== Zymomonas mobilis ZMO1265 (Metal-binding protein) ==

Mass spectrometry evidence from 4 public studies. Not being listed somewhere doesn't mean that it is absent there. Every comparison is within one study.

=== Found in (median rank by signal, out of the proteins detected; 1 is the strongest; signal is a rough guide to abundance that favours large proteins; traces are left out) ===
- cultured cells; no. 920 of 1500 (3 studies, 670 to 980)

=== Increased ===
- minimal vs rich medium, anaerobic, growth phase [Zymomonas mobilis ZM4 cells grown in minimal medium with glucose vs Zymomonas mobilis ZM4 cells grown in rich medium with glucose]: 24-fold (n=3)
- ammonium-limited shift to N2 fixation (1 h) vs ammonium-replete control at 1 h [anaerobic minimal-medium cultures of Zymomonas mobilis ZM4 grown on glucose]: 1.5-fold (n=2)

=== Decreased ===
- lignocellulose-derived inhibitors vs none, mid-glucose phase [xylose-utilizing Zymomonas mobilis 2032 cells fermenting synthetic hydrolysate]: 1.8-fold (n=3)
- 25% hydrolysate vs minimal medium [Zymomonas mobilis ZM4 cultures grown anaerobically]: 2.8-fold (n=3)
- 50% hydrolysate vs minimal medium [Zymomonas mobilis ZM4 cultures grown anaerobically]: 6.9-fold (n=3)
- 100% hydrolysate vs minimal medium [Zymomonas mobilis ZM4 cultures grown anaerobically]: 6.9-fold (n=3)
- 0.3 M ethanol vs untreated minimal medium [Zymomonas mobilis ZM4 cultures grown anaerobically]: 1.9-fold (n=3); this study has 4 more such comparisons